**PLOD2, procollagen-lysine 5-dioxygenase in Sus scrofa**

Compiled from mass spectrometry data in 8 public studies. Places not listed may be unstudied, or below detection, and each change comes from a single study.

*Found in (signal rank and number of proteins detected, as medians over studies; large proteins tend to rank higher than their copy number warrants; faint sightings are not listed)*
articular cartilage | no. 110 of 520 (1 study)
anterior pituitary cells | no. 520 of 6400 (1 study)
granulosa cells | no. 1500 of 3700 (2 studies, 1200 to 1900)
pancreatic ductal organoids | no. 2400 of 8300 (1 study)
endometrium | no. 2700 of 5100 (1 study)
pituitary gland | no. 4100 of 6400 (1 study)

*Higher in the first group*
blood plasma of female Yorkshire pigs depleted of abundant proteins, 36 h into the experiment; abdominal sepsis with early APRV vs sham laparotomy: 3.2-fold (n=4)